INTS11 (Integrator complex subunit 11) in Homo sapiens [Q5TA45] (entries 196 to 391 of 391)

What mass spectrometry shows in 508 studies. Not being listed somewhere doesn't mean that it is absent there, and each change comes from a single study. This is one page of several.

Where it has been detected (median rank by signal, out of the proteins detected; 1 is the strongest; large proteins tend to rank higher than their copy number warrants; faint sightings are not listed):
• peripheral blood AML blasts [#3300 of 5500 (1 study)]
• HaCaT cells (Homo sapiens with Human alphaherpesvirus 1) [#3300 of 5800 (1 study)]
• A375R cells [#3300 of 5600 (1 study)]
• aortic endothelial cells [#4100 of 8600 (1 study)]
• brain endothelial cells [#4100 of 8500 (1 study)]
• ovarian clear cell carcinoma cells [#3500 of 6100 (1 study)]
• iPSC-derived neural cells [#4000 of 8300 (1 study)]
• OPM-2 cells [#4000 of 8100 (1 study)]
• U1 cells (Homo sapiens with Human immunodeficiency virus 1) [#3600 of 6400 (1 study)]
• BT-549 cells [#3800 of 7200 (2 studies, 2800 to 4800)]
• PANC-1 cells [#3900 of 7800 (3 studies, 3500 to 5100)]
• BLM cells [#3900 of 7700 (1 study)]
• fibroblasts [#3800 of 7300 (3 studies, 2500 to 5000)]
• Calu-3 cells (Homo sapiens with Severe acute respiratory syndrome coronavirus 2) [#3900 of 7400 (3 studies, 3800 to 4900)]
• liver sinusoidal endothelial cells [#3700 of 6800 (1 study)]
• A549-ACE2 cells (Homo sapiens with Severe acute respiratory syndrome coronavirus 2) [#3600 of 6300 (1 study)]
• OVCAR-8 cells [#3700 of 6600 (1 study)]
• peripheral blood leukemia cells [#3400 of 5600 (3 studies, 3100 to 3800)]
• HEK293A cells [#3000 of 4400 (1 study)]
• kidney endothelial cells [#4100 of 8500 (1 study)]
• cultured cancer cells [#4100 of 8300 (1 study)]
• iPSC-derived cardiomyocyte differentiation culture [#3000 of 4400 (1 study)]
• Panc 10.05 cells [#3400 of 5500 (1 study)]
• glioma stem cells [#4200 of 8500 (2 studies, 2800 to 5600)]
• H460 cells [#3700 of 6500 (1 study)]
• NCI-H1568 cells [#3800 of 7200 (1 study)]
• skull bone marrow [#3000 of 4300 (1 study)]
• IGROV1 cells [#3300 of 5200 (1 study)]
• U-937 cells [#3700 of 6400 (3 studies, 3300 to 4000)]
• colorectal cancer organoids [#3600 of 6200 (1 study)]
• HFFF2 cells (Homo sapiens with Human betaherpesvirus 5) [#3800 of 6800 (1 study)]
• endothelial colony forming cells [#4200 of 8300 (1 study)]
• AC16 cells [#3700 of 6500 (2 studies, 3600 to 3800)]
• mesangial cells [#3800 of 6800 (1 study)]
• AMO-1 cells [#3300 of 5300 (1 study)]
• cancer cell lines [#3900 of 6900 (2 studies, 3200 to 4600)]
• EBC-1 cells [#3900 of 7100 (1 study)]
• fibroblasts (Homo sapiens with human cytomegalovirus) [#3800 of 6600 (1 study)]
• VCaP cells [#3700 of 6300 (2 studies, 3100 to 4300)]
• HLE-B3 cells [#3200 of 4600 (1 study)]
• lung endothelial cells [#4300 of 8500 (1 study)]
• mobilized peripheral blood CD34+ cells [#4300 of 8300 (1 study)]
• leukemic stem/progenitor cells [#4200 of 7800 (1 study)]
• exocrine pancreas parenchyma [#3600 of 5900 (1 study)]
• SK-BR-3 cells [#3500 of 5600 (1 study)]
• cholangiocytes [#4100 of 7500 (1 study)]
• MM.1S cells [#3900 of 6900 (4 studies, 3000 to 4100)]
• cancer-associated fibroblasts [#3900 of 6700 (2 studies, 3800 to 4000)]
• cardiac endothelial cells [#4300 of 8400 (1 study)]
• DLD-1 cells [#4500 of 8900 (3 studies, 2000 to 5100)]
• transplanted colon organoids [#3900 of 6700 (1 study)]
• osteoblasts [#4000 of 7100 (1 study)]
• liver endothelial cells [#4400 of 8400 (1 study)]
• pancreatic islets [#4000 of 6900 (1 study)]
• OV231 cells [#4000 of 7200 (1 study)]
• Kasumi-1 cells [#3400 of 5200 (2 studies, 2900 to 4000)]
• Ewing sarcoma xenograft tumors (Homo sapiens with Mus musculus) [#3600 of 5600 (1 study)]
• H441 cells [#4200 of 7700 (2 studies, 3900 to 4500)]
• AsPC-1 cells [#3900 of 6700 (1 study)]
• synovial membrane [#4000 of 7000 (1 study)]
• Calu-3 cells [#4200 of 7400 (2 studies, 3800 to 4500)]
• UT-7 cells [#3700 of 5900 (1 study)]
• NT2-D1 cells [#3400 of 4800 (1 study)]
• iPSC-derived neurons [#4200 of 7500 (4 studies, 3300 to 4300)]
• pericytes [#3900 of 6500 (1 study)]
• KBM-7 cells [#4300 of 7500 (1 study)]
• iPSC-derived astrocytes (Homo sapiens with JC polyomavirus) [#4300 of 7600 (1 study)]
• hTERT RPE-1 cells [#4300 of 7800 (2 studies, 3900 to 4800)]
• ARPE-19 cells [#4500 of 8300 (1 study)]
• mesenchymal stem cells [#4200 of 7200 (2 studies)]
• kidney tubular epithelial cells [#4700 of 9200 (1 study)]
• SIG-M5 cells [#3800 of 5800 (1 study)]
• TT cells [#4400 of 8100 (1 study)]
• ovarian tumor [#4200 of 7300 (3 studies, 3500 to 4400)]
• colorectal adenoma [#3900 of 6300 (2 studies, 3100 to 4800)]
• lung [#4900 of 9800 (2 studies, 4300 to 5500)]
• ML-2 cells [#3800 of 5800 (1 study)]
• brain microvascular endothelial cells [#4000 of 6300 (2 studies, 3100 to 4800)]
• naive T cells [#3700 of 5400 (1 study)]
• blood outgrowth endothelial cells [#4600 of 8300 (1 study)]
• dermal fibroblasts [#3900 of 6200 (4 studies, 3800 to 4300)]
• SKOV3-IP1 cells [#4000 of 6300 (1 study)]
• RC-K8 cells [#4500 of 7800 (1 study)]
• Hep3B2.1-7 cells [#4100 of 6600 (1 study)]
• NB4 cells [#3900 of 6000 (1 study)]
• SD-1 cells [#3800 of 5700 (1 study)]
• tumor pericytes [#3800 of 5600 (1 study)]
• NCI-H1975 cells [#4600 of 7900 (1 study)]
• iPSC-derived dopaminergic neurons [#4800 of 8800 (1 study)]
• double-positive cells [#3900 of 5800 (1 study)]
• breast [#4200 of 6600 (2 studies, 3900 to 4500)]
• ME-1 cells [#3900 of 5800 (1 study)]
• A549-hACE2 cells (Homo sapiens with Severe acute respiratory syndrome coronavirus 2) [#4300 of 6700 (1 study)]
• HEL92.1.7 cells [#4000 of 5800 (1 study)]
• Hs 578T cells [#4000 of 5800 (1 study)]
• WM239A cells [#4500 of 7200 (1 study)]
• lung tumor [#4300 of 6600 (2 studies, 4000 to 4500)]
• glioblastoma cells [#4900 of 8700 (2 studies, 3200 to 6700)]
• A549-hACE2 cells [#4400 of 6700 (1 study)]
• organotypic epidermis [#4400 of 6700 (1 study)]
• LS174T cells [#4100 of 6000 (1 study)]
• Caco-2 cells [#4500 of 7100 (2 studies, 4100 to 4900)]
• SKM-1 cells [#4100 of 6000 (1 study)]
• PLB-985 cells [#4100 of 5900 (1 study)]
• OCI-AML5 cells [#4100 of 5900 (1 study)]
• HFFF2 cells [#4400 of 6700 (1 study)]
• OCI-AML3 cells [#4200 of 6000 (1 study)]
• lung adenocarcinoma cells [#4600 of 7100 (2 studies, 3600 to 5500)]
• iPSC-derived retinal pigment epithelium [#4700 of 7600 (1 study)]
• breast tumor [#4500 of 6700 (1 study)]
• 293T cells (Homo sapiens with Severe acute respiratory syndrome coronavirus 2) [#4800 of 7600 (1 study)]
• Huh7 cells (Homo sapiens with Severe acute respiratory syndrome coronavirus 2) [#4800 of 7600 (1 study)]
• pericytes (Homo sapiens with Human immunodeficiency virus 1 with Severe acute respiratory syndrome coronavirus 2) [#4400 of 6500 (1 study)]
• BJ-5ta cells [#4400 of 6400 (1 study)]
• BT-20 cells [#5000 of 8100 (1 study)]
• 293T cells [#4800 of 7600 (1 study)]
• SNU-423 cells [#4500 of 6600 (1 study)]
• 1BR3-hTERT cells [#4800 of 7400 (1 study)]
• gastric cancer cell lines [#4800 of 7500 (1 study)]
• liver metastasis [#4700 of 7000 (1 study)]
• QBI-293 cells [#4700 of 7000 (1 study)]
• pericytes (Homo sapiens with Severe acute respiratory syndrome coronavirus 2) [#4500 of 6500 (1 study)]
• SaOS-2 cells [#4700 of 7000 (1 study)]
• iPSC-derived astrocytes [#4700 of 6900 (3 studies, 2300 to 4700)]
• Caco-2 cells (Homo sapiens with Severe acute respiratory syndrome coronavirus 2) [#5000 of 7400 (1 study)]
• prostate cancer organoids [#4900 of 7100 (1 study)]
• skin organoid epidermis [#4900 of 7100 (1 study)]
• HFFF-TERT fibroblasts (Homo sapiens with human cytomegalovirus) [#5000 of 7300 (1 study)]
• fibroblasts (Homo sapiens with Murine respirovirus) [#5000 of 7300 (1 study)]
• head and neck squamous cell carcinoma tumor [#5700 of 9200 (1 study)]
• iPSC-derived macrophages [#5800 of 9100 (1 study)]
• mammary xenograft tumor (Homo sapiens with Mus musculus) [#5600 of 8100 (1 study)]
• lentoid bodies [#6000 of 8700 (1 study)]

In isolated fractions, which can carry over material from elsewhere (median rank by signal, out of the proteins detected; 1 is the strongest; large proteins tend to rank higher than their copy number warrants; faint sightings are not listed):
• brain microvascular endothelial cells, extracellular vesicles [#210 of 2900 (1 study)]
• Huh7 cells, nucleus [#890 of 4200 (1 study)]
• HEK293 cells, chromatin [#940 of 4500 (1 study)]
• HEK293F cells, nucleus [#1100 of 5100 (1 study)]

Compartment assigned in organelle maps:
• nucleus [U2OS cells, Flp-In 293 cells, SGBS preadipocytes]

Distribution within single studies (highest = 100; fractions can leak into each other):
• embryoid bodies 100, induced pluripotent stem cells 79, foreskin fibroblasts 43
• induced pluripotent stem cells 100, HT-29 cells 59, RKO cells 27
• KYSE-270 cells 100, SU.86.86 cells 57, COR-L24 cells 45, TT cells 32
• HCT116 cells 100, HEK293T cells 71, U2OS cells 66, RPE1 cells 47
• Hep3B cells 100, HepG2 cells 82, PH5CH hepatocytes 76, Huh7 cells 76, down to SNU-182 cells 38
• Jurkat cells 100, SK-MEL-2 cells 84, SK-MEL-147 cells 76, A431 cells 76, down to NCI-H1975 cells 45
• PH5CM-LTb1 cells 100, Hep3B cells 96, PH5CH-LTm cells 87, HepG2 cells 79, down to SNU-182 cells 37
• NIH:OVCAR-3 cells 100, IGROV1 cells 48, A2780 cells 47, ES-2 cells 38, down to OVSAHO cells 18
• fractions of neural stem cells: nucleus 100, whole 53, cytosol 42

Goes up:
• EBV infection (7 days) vs uninfected, in primary B cells isolated from human peripheral blood and cultured: 1.4× (n=3)
• development group (neonates and infants) vs children and adults, in brain microvessels isolated from post-mortem human cortex: 1.8× (n=10)
• heat shock vs control, in crude chromatin fraction of human HEK293 cells: 4.1× (n=3)
• heat shock followed by recovery vs control, in crude chromatin fraction of human HEK293 cells: 2.9× (n=3)
• L444P GCase overexpression vs empty vector, in human Flp-In T-REx HEK293 cells inducibly expressing V5-FLAG-tagged GCase or empty vector: 1.4× (n=2)
• MG132 vs DMSO in cysteine-free medium, in human HEK293T cells: 1.7× (n=4)
• HCMV infection (72 h) vs mock, in wild-type cells, in human HFF-1 foreskin fibroblasts: 1.7× (n=4)
• HCMV infection (72 h) vs mock, in ZAP knockout cells, in human HFF-1 foreskin fibroblasts: 1.6× (n=4)
• iPSC 201B7 vs parental dermal fibroblasts, in human induced pluripotent stem cells 201B7 vs human dermal fibroblasts HDF1388 in culture: 2.7× (n=3)
• PRLX-93936 (500 nM, 10 h) vs DMSO, in human PANC-1 pancreatic cancer cells: 1.6× (n=3)
• H2O2 (20 min) vs untreated, in chromatin fraction of human U2OS cells: 1.6× (n=4)

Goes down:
• 24 h after induction vs uninduced, both DMSO vehicle, in chromatin fraction of human BLaER1 cells: 2.1× (n=3)
• cortical organoids (IDMA medium) vs undifferentiated iPSCs, in 10-week cortical organoids differentiated from human induced pluripotent stem cells vs human induced pluripotent stem cells (UCLiOO017-A-1 line): 2× (n=3)
• cortical organoids (BrainPhys medium) vs undifferentiated iPSCs, in 10-week cortical organoids differentiated from human induced pluripotent stem cells vs human induced pluripotent stem cells (UCLiOO017-A-1 line): 2× (n=3)
• gefitinib-resistant HCC827/GR vs parental HCC827, in human HCC827 lung adenocarcinoma cells: 1.8× (n=3)
• hypoxia (1% O2, 1 week) vs normoxia (21% O2), in human HEK293 wild-type cells: 1.5× (n=3)
• sodium butyrate (0.5 mM, 5 days) vs undifferentiated, in human HL-60 clone 15 cells: 1.7× (n=4)
• DMAG-17 (3 days) vs untreated, in proliferative early-passage human IMR90 lung fibroblasts: 3.2× (n=3)
• day 60 vs day 5 of maturation, cTnC D65A mutant, in human iPSC-derived cardiomyocytes: 2.1× (n=3)
• day 10 of neuronal differentiation vs undifferentiated iPSCs, in human KOLF2.1J iPSCs differentiated into neurons in culture: 2.3× (n=5)
• day 14 of neuronal differentiation vs undifferentiated iPSCs, in human KOLF2.1J iPSCs differentiated into neurons in culture: 2.6× (n=5)
• day 21 of neuronal differentiation vs undifferentiated iPSCs, in human KOLF2.1J iPSCs differentiated into neurons in culture: 3× (n=5)
• day 28 of neuronal differentiation vs undifferentiated iPSCs, in human KOLF2.1J iPSCs differentiated into neurons in culture: 4.9× (n=5)
• day 13 of differentiation vs day 0 iPSCs, in human Ff-I01 iPSCs differentiated into hepatocyte-like cells in 2D culture: 1.4× (n=3)
• day 17 of differentiation vs day 0 iPSCs, in human Ff-I01 iPSCs differentiated into hepatocyte-like cells in 2D culture: 1.5× (n=2)
• day 21 of differentiation vs day 0 iPSCs, in human Ff-I01 iPSCs differentiated into hepatocyte-like cells in 2D culture: 1.6× (n=3)
• day 15 of differentiation vs day 0, wild type, in human LUHMES cells differentiated towards neurons in culture: 1.6× (n=3)
• day 8 vs day 0 of neuronal induction, 2D culture, in human ReNcell neural stem cells differentiated into neurons: 1.7× (n=2)
• day 18 vs day 0 of neuronal induction, 2D culture, in human ReNcell neural stem cells differentiated into neurons: 1.8× (n=2)
• FT671 vs DMSO, undifferentiated, in human SH-SY5Y neuroblastoma cells: 1.5× (n=3)
• aging vs control, in human WI-38 fibroblast cells: 1.8×

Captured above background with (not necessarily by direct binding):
• INTS10 pull-down vs GFP control, in tandem affinity purifications from human HEK Flp-In cells: quantified only in INTS10 bait (n=4)
• anti-CCT3 IP vs mock IgG IP, nuclear fraction, in pull-downs from the nuclear fraction of DSP-crosslinked human HEK293-F cells: quantified only in nucleus CCT3 (n=4)
• H1.2 pull-down vs empty beads, in Strep-Tactin pull-downs from human HEK293T cell lysate: quantified only in H1.2 (n=3)
• nucleosome pull-down vs empty beads, in streptavidin-bead pull-downs from human HEK293T cell lysate: 9.3× (n=3)
• POU5F1B-HA pull-down vs GFP control, in anti-HA pull-downs from human HT29 colorectal cancer cells with doxycycline-induced transgene: quantified only in HT29 POU5F1B (n=3)
• EV RNA-tagged pull-down vs control, 1 h co-incubation, in RNA-binding protein pull-downs from human Jurkat T cells co-incubated with EVs from RBE cells: 3.6× (n=3)
• HA-RPB3 pull-down vs untagged control pull-down, in anti-HA pull-downs of the chromatin fraction from human U2OS SPT6-AID cells: quantified only in HA-RPB3 control (n=3)
• anti-BRAT1 IP from wild type vs BRAT1 knockout cells, in anti-BRAT1 immunoprecipitates from human U2OS cells: quantified only in wild type (n=3)

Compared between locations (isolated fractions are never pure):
• nucleus vs cytosol, resting cells, in Homo sapiens CD4+ T cells: 3.8× higher (n=3)
• isolated cerebral vessels vs bulk cortical tissue, in cortical brain tissue of healthy adult humans: 20× higher (n=4)
• nuclear vs cytoplasmic fraction, mock-infected, in Homo sapiens foreskin fibroblasts: 15× higher (n=3)
• nuclear fraction vs cytoplasmic fraction, in Homo sapiens HEK293F cells: 9.4× higher (n=4)
• HT-29 cells vs iPSCs, in Homo sapiens: 1.6× lower (n=3)
• HUVECs vs iPSCs, in Homo sapiens: 2.5× lower (n=3)
• KURAMOCHI vs NIHOVCAR3 cells, in Homo sapiens: 3.8× lower (n=6)
• nucleus vs whole cell input, in human neural stem cells: 1.9× higher (n=4)
• nucleus vs cytosol, in human neural stem cells: 2.4× higher (n=4)
• RKO cells vs iPSCs, in Homo sapiens: 3.6× lower (n=3)